NOP53 Ribosome biogenesis protein NOP53, Chlorocebus sabaeus

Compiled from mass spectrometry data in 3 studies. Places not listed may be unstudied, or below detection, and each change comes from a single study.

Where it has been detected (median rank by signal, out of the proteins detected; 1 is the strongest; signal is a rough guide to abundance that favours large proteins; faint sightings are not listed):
- Vero E6 cells — rank 1100 of 5100 (2 studies, 800 to 1300)
- Vero E6 cells (Chlorocebus sabaeus with Severe acute respiratory syndrome coronavirus 2) — rank 1300 of 5200 (2 studies, 850 to 1700)
- COS-7 cells — rank 3200 of 7900 (1 study)